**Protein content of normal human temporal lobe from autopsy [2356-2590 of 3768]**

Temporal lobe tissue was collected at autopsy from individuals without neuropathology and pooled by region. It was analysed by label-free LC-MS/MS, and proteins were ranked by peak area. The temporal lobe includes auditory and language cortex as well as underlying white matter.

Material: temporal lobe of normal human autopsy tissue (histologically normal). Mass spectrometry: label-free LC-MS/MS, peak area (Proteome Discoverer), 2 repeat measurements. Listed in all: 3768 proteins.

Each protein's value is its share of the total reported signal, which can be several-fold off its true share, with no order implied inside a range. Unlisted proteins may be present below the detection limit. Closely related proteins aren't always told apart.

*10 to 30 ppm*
  ABHD11, sn-1-specific diacylglycerol lipase ABHD11 [Q8NFV4]
  ACACA, Acetyl-CoA carboxylase 1 [Q13085]
  ACAD9, Complex I assembly factor ACAD9, mitochondrial [Q9H845]
  ACSF3, Malonate--CoA ligase ACSF3, mitochondrial [Q4G176]
  ACSS1, Acetyl-coenzyme A synthetase 2-like, mitochondrial [Q9NUB1]
  ADCY2, Adenylate cyclase type 2 [Q08462]
  AGO4, Protein argonaute-4 [Q9HCK5]
  AKAP10, A-kinase anchor protein 10, mitochondrial [O43572]
  AKT3, RAC-gamma serine/threonine-protein kinase [Q9Y243]
  APOL2, Apolipoprotein L2 [Q9BQE5]
  APOOL, MICOS complex subunit MIC27 [Q6UXV4]
  ARHGAP26, Rho GTPase-activating protein 26 [Q9UNA1]
  ARHGAP44, Rho GTPase-activating protein 44 [Q17R89]
  ARPC1B, Actin-related protein 2/3 complex subunit 1B [O15143]
  ASAP1, Arf-GAP with SH3 domain, ANK repeat and PH domain-containing protein 1 [Q9ULH1]
  ATG4B, Cysteine protease ATG4B [Q9Y4P1]
  ATP8A2, Phospholipid-transporting ATPase IB [Q9NTI2]
  BCL2L13, Bcl-2-like protein 13 [Q9BXK5]
  BCS1L, Mitochondrial chaperone BCS1 [Q9Y276]
  BLMH, Bleomycin hydrolase [Q13867]
  BPHL, Serine hydrolase BPHL [Q86WA6]
  BRCC3, Lys-63-specific deubiquitinase BRCC36 [P46736]
  BRK1, Protein BRICK1 [Q8WUW1]
  C2CD4C, C2 calcium-dependent domain-containing protein 4C [Q8TF44]
  C2CD5, C2 domain-containing protein 5 [Q86YS7]
  CARNS1, Carnosine synthase 1 [A5YM72]
  CBL, E3 ubiquitin-protein ligase CBL [P22681]
  CBX3, Chromobox protein homolog 3 [Q13185]
  CC2D1A, Coiled-coil and C2 domain-containing protein 1A [Q6P1N0]
  CCAR2, Cell cycle and apoptosis regulator protein 2 [Q8N163]
  CELF1, CUGBP Elav-like family member 1 [Q92879]
  CEP170, Centrosomal protein of 170 kDa [Q5SW79]
  CFAP251, Cilia- and flagella-associated protein 251 [Q8TBY9]
  CHCHD2, Coiled-coil-helix-coiled-coil-helix domain-containing protein 2 [Q9Y6H1]
  CIT, Citron Rho-interacting kinase [O14578]
  CLEC16A, Protein CLEC16A [Q2KHT3]
  CMPK2, UMP-CMP kinase 2, mitochondrial [Q5EBM0]
  CNTFR, Ciliary neurotrophic factor receptor subunit alpha [P26992]
  COPB1, Coatomer subunit beta [P53618]
  COPS7B, COP9 signalosome complex subunit 7b [Q9H9Q2]
  CORO1B, Coronin-1B [Q9BR76]
  CRTAC1, Cartilage acidic protein 1 [Q9NQ79]
  CSNK1D, Casein kinase I isoform delta [P48730]
  CSNK2A2, Casein kinase II subunit alpha' [P19784]
  CTH, Cystathionine gamma-lyase [P32929]
  CTPS1, CTP synthase 1 [P17812]
  CUL4B, Cullin-4B [Q13620]
  DAD1, Dolichyl-diphosphooligosaccharide--protein glycosyltransferase subunit DAD1 [P61803]
  DCHS2, Protocadherin-23 [Q6V1P9]
  DDRGK1, DDRGK domain-containing protein 1 [Q96HY6]
  DGKA, Diacylglycerol kinase alpha [P23743]
  DIAPH1, Protein diaphanous homolog 1 [O60610]
  DIP2A, Disco-interacting protein 2 homolog A [Q14689]
  DIRAS1, GTP-binding protein Di-Ras1 [O95057]
  DMD, Dystrophin [P11532]
  DNAJA4, DnaJ homolog subfamily A member 4 [Q8WW22]
  DNAJC8, DnaJ homolog subfamily C member 8 [O75937]
  DPP3, Dipeptidyl peptidase 3 [Q9NY33]
  EFR3B, Protein EFR3 homolog B [Q9Y2G0]
  EIF2AK2, Interferon-induced, double-stranded RNA-activated protein kinase [P19525]
  EIF3B, Eukaryotic translation initiation factor 3 subunit B [P55884]
  EIF3F, Eukaryotic translation initiation factor 3 subunit F [O00303]
  EIF4G1, Eukaryotic translation initiation factor 4 gamma 1 [Q04637]
  EIF4G3, Eukaryotic translation initiation factor 4 gamma 3 [O43432]
  EMC1, ER membrane protein complex subunit 1 [Q8N766]
  EPB41L4B, Band 4.1-like protein 4B [Q9H329]
  EPB41L5, Band 4.1-like protein 5 [Q9HCM4]
  EXOC3, Exocyst complex component 3 [O60645]
  F8A1, 40-kDa huntingtin-associated protein [P23610]
  FAF2, FAS-associated factor 2 [Q96CS3]
  FAM171B, Protein FAM171B [Q6P995]
  FCSK, L-fucose kinase [Q8N0W3]
  FDX2, Ferredoxin-2, mitochondrial [Q6P4F2]
  FHIT, Bis(5'-adenosyl)-triphosphatase [P49789]
  FKBP8, Peptidyl-prolyl cis-trans isomerase FKBP8 [Q14318]
  FTH1, Ferritin heavy chain [P02794]
  GAA, Lysosomal alpha-glucosidase [P10253]
  GABBR2, Gamma-aminobutyric acid type B receptor subunit 2 [O75899]
  GBA2, Non-lysosomal glucosylceramidase [Q9HCG7]
  GDPD1, Lysophospholipase D GDPD1 [Q8N9F7]
  GK, Glycerol kinase [P32189]
  GK2, Glycerol kinase 2 [Q14410]
  GMPR, GMP reductase 1 [P36959]
  GMPS, GMP synthase [glutamine-hydrolyzing] [P49915]
  GNG5, Guanine nucleotide-binding protein G(I)/G(S)/G(O) subunit gamma-5 [P63218]
  GPC4, Glypican-4 [O75487]
  GRM5, Metabotropic glutamate receptor 5 [P41594]
  GSDME, Gasdermin-E [O60443]
  HDAC1, Histone deacetylase 1 [Q13547]
  HDAC2, Histone deacetylase 2 [Q92769]
  HECTD3, E3 ubiquitin-protein ligase HECTD3 [Q5T447]
  HERC4, Probable E3 ubiquitin-protein ligase HERC4 [Q5GLZ8]
  HEXB, Beta-hexosaminidase subunit beta [P07686]
  HIP1, Huntingtin-interacting protein 1 [O00291]
  HMOX2, Heme oxygenase 2 [P30519]
  HNRNPLL, Heterogeneous nuclear ribonucleoprotein L-like [Q8WVV9]
  HOMER3, Homer protein homolog 3 [Q9NSC5]
  HSBP1, Heat shock factor-binding protein 1 [O75506]
  HSDL1, Inactive hydroxysteroid dehydrogenase-like protein 1 [Q3SXM5]
  HTT, Huntingtin [P42858]
  IBA57, Iron-sulfur cluster assembly factor IBA57, mitochondrial [Q5T440]
  IGLON5, IgLON family member 5 [A6NGN9]
  IPO8, Importin-8 [O15397]
  IQGAP1, Ras GTPase-activating-like protein IQGAP1 [P46940]
  ITGB8, Integrin beta-8 [P26012]
  KIF3A, Kinesin-like protein KIF3A [Q9Y496]
  KRT73, Keratin, type II cytoskeletal 73 [Q86Y46]
  LAMP5, Lysosome-associated membrane glycoprotein 5 [Q9UJQ1]
  LCP1, Plastin-2 [P13796]
  LETMD1, LETM1 domain-containing protein 1 [Q6P1Q0]
  LYPLAL1, Lysophospholipase-like protein 1 [Q5VWZ2]
  LZTFL1, Leucine zipper transcription factor-like protein 1 [Q9NQ48]
  MAGI2, Membrane-associated guanylate kinase, WW and PDZ domain-containing protein 2 [Q86UL8]
  MAP1S, Microtubule-associated protein 1S [Q66K74]
  MARCHF5, E3 ubiquitin-protein ligase MARCHF5 [Q9NX47]
  MARK4, MAP/microtubule affinity-regulating kinase 4 [Q96L34]
  MCAM, Cell surface glycoprotein MUC18 [P43121]
  MCTS1, Malignant T-cell-amplified sequence 1 [Q9ULC4]
  MFN1, Mitofusin-1 [Q8IWA4]
  MICAL3, [F-actin]-monooxygenase MICAL3 [Q7RTP6]
  MPDU1, Mannose-P-dolichol utilization defect 1 protein [O75352]
  MT-ND5, NADH-ubiquinone oxidoreductase chain 5 [P03915]
  MTMR9, Myotubularin-related protein 9 [Q96QG7]
  NAA10, N-alpha-acetyltransferase 10 [P41227]
  NCSTN, Nicastrin [Q92542]
  NEO1, Neogenin [Q92859]
  NHLRC2, NHL repeat-containing protein 2 [Q8NBF2]
  NONO, Non-POU domain-containing octamer-binding protein [Q15233]
  OSBPL1A, Oxysterol-binding protein-related protein 1 [Q9BXW6]
  PALS1, Protein PALS1 [Q8N3R9]
  PAM, Peptidyl-glycine alpha-amidating monooxygenase [P19021]
  PANK4, 4'-phosphopantetheine phosphatase [Q9NVE7]
  PARVA, Alpha-parvin [Q9NVD7]
  PCDH9, Protocadherin-9 [Q9HC56]
  PDLIM5, PDZ and LIM domain protein 5 [Q96HC4]
  PEX11B, Peroxisomal membrane protein 11B [O96011]
  PEX14, Peroxisomal membrane protein PEX14 [O75381]
  PGM2, Phosphopentomutase [Q96G03]
  PIGS, GPI-anchor transamidase component PIGS [Q96S52]
  PITPNM2, Membrane-associated phosphatidylinositol transfer protein 2 [Q9BZ72]
  PKD1, Polycystin-1 [P98161]
  PLIN3, Perilipin-3 [O60664]
  PLS1, Plastin-1 [Q14651]
  PNMA8B, Paraneoplastic antigen-like protein 8B [Q9ULN7]
  PON2, Serum paraoxonase/arylesterase 2 [Q15165]
  PPM1F, Protein phosphatase 1F [P49593]
  PPOX, Protoporphyrinogen oxidase [P50336]
  PRKAA1, 5'-AMP-activated protein kinase catalytic subunit alpha-1 [Q13131]
  PRKAR1B, cAMP-dependent protein kinase type I-beta regulatory subunit [P31321]
  PRKCH, Protein kinase C eta type [P24723]
  PRMT1, Protein arginine N-methyltransferase 1 [Q99873]
  PRR36, Proline-rich protein 36 [Q9H6K5]
  PSMD13, 26S proteasome non-ATPase regulatory subunit 13 [Q9UNM6]
  PSMD5, 26S proteasome non-ATPase regulatory subunit 5 [Q16401]
  PTGR3, Prostaglandin reductase 3 [Q8N4Q0]
  PTPN9, Tyrosine-protein phosphatase non-receptor type 9 [P43378]
  PTPRE, Receptor-type tyrosine-protein phosphatase epsilon [P23469]
  PTRH2, Peptidyl-tRNA hydrolase 2, mitochondrial [Q9Y3E5]
  PURB, Transcriptional regulator protein Pur-beta [Q96QR8]
  PYCR3, Pyrroline-5-carboxylate reductase 3 [Q53H96]
  RAB6D, Ras-related protein Rab-6D [Q53S08]
  RAPGEF6, Rap guanine nucleotide exchange factor 6 [Q8TEU7]
  RASAL1, RasGAP-activating-like protein 1 [O95294]
  RBFOX1, RNA binding protein fox-1 homolog 1 [Q9NWB1]
  RBFOX3, RNA binding protein fox-1 homolog 3 [A6NFN3]
  REPS2, RalBP1-associated Eps domain-containing protein 2 [Q8NFH8]
  RIN1, Ras and Rab interactor 1 [Q13671]
  RPL32, Large ribosomal subunit protein eL32 [P62910]
  RPS24, Small ribosomal subunit protein eS24 [P62847]
  RPS26, Small ribosomal subunit protein eS26 [P62854]
  RPTOR, Regulatory-associated protein of mTOR [Q8N122]
  RRAS, Ras-related protein R-Ras [P10301]
  RUVBL2, RuvB-like 2 [Q9Y230]
  SCN5A, Sodium channel protein type 5 subunit alpha [Q14524]
  SCYL1, N-terminal kinase-like protein [Q96KG9]
  SCYL2, SCY1-like protein 2 [Q6P3W7]
  SERPINB6, Serpin B6 [P35237]
  SF3B1, Splicing factor 3B subunit 1 [O75533]
  SFXN5, Sideroflexin-5 [Q8TD22]
  SGSM1, Small G protein signaling modulator 1 [Q2NKQ1]
  SGTB, Small glutamine-rich tetratricopeptide repeat-containing protein beta [Q96EQ0]
  SHANK1, SH3 and multiple ankyrin repeat domains protein 1 [Q9Y566]
  SHMT2, Serine hydroxymethyltransferase, mitochondrial [P34897]
  SLC14A1, Urea transporter 1 [Q13336]
  SLC25A1, Tricarboxylate transport protein, mitochondrial [P53007]
  SLC25A27, Mitochondrial uncoupling protein 4 [O95847]
  SLC44A1, Choline transporter-like protein 1 [Q8WWI5]
  SLIRP, SRA stem-loop-interacting RNA-binding protein, mitochondrial [Q9GZT3]
  SNAPIN, SNARE-associated protein Snapin [O95295]
  SNRPB, Small nuclear ribonucleoprotein-associated proteins B and B' [P14678]
  SQSTM1, Sequestosome-1 [Q13501]
  SRM, Spermidine synthase [P19623]
  SRPK2, SRSF protein kinase 2 [P78362]
  SRPRA, Signal recognition particle receptor subunit alpha [P08240]
  SRSF11, Serine/arginine-rich splicing factor 11 [Q05519]
  SSR4, Translocon-associated protein subunit delta [P51571]
  STIM1, Stromal interaction molecule 1 [Q13586]
  STK24, Serine/threonine-protein kinase 24 [Q9Y6E0]
  STK25, Serine/threonine-protein kinase 25 [O00506]
  STK26, Serine/threonine-protein kinase 26 [Q9P289]
  STK32C, Serine/threonine-protein kinase 32C [Q86UX6]
  STRN3, Striatin-3 [Q13033]
  SYNE1, Nesprin-1 [Q8NF91]
  SYT17, Synaptotagmin-17 [Q9BSW7]
  TAGLN2, Transgelin-2 [P37802]
  TAOK1, Serine/threonine-protein kinase TAO1 [Q7L7X3]
  TBC1D15, TBC1 domain family member 15 [Q8TC07]
  TBC1D9B, TBC1 domain family member 9B [Q66K14]
  TBK1, Serine/threonine-protein kinase TBK1 [Q9UHD2]
  TCP11L1, T-complex protein 11-like protein 1 [Q9NUJ3]
  THEM6, Protein THEM6 [Q8WUY1]
  TIGAR, Fructose-2,6-bisphosphatase TIGAR [Q9NQ88]
  TIMM8A, Mitochondrial import inner membrane translocase subunit Tim8 A [O60220]
  TJP2, Tight junction protein 2 [Q9UDY2]
  TMED8, Protein TMED8 [Q6PL24]
  TMEM167A, Protein kish-A [Q8TBQ9]
  TNKS1BP1, 182 kDa tankyrase-1-binding protein [Q9C0C2]
  TNPO3, Transportin-3 [Q9Y5L0]
  TPR, Nucleoprotein TPR [P12270]
  TRAPPC4, Trafficking protein particle complex subunit 4 [Q9Y296]
  TRAPPC9, Trafficking protein particle complex subunit 9 [Q96Q05]
  TRIM32, E3 ubiquitin-protein ligase TRIM32 [Q13049]
  TTC7B, Tetratricopeptide repeat protein 7B [Q86TV6]
  TTC9C, Tetratricopeptide repeat protein 9C [Q8N5M4]
  TUSC2, Tumor suppressor candidate 2 [O75896]
  TXNDC5, Thioredoxin domain-containing protein 5 [Q8NBS9]
  UBA6, Ubiquitin-like modifier-activating enzyme 6 [A0AVT1]
  UBE2Z, Ubiquitin-conjugating enzyme E2 Z [Q9H832]
  UCHL3, Ubiquitin carboxyl-terminal hydrolase isozyme L3 [P15374]
  UFL1, E3 UFM1-protein ligase 1 [O94874]
  VPS26C, Vacuolar protein sorting-associated protein 26C [O14972]
  WDR13, WD repeat-containing protein 13 [Q9H1Z4]
  WDR77, Methylosome protein WDR77 [Q9BQA1]
  XPOT, Exportin-T [O43592]
  ZC2HC1A, Zinc finger C2HC domain-containing protein 1A [Q96GY0]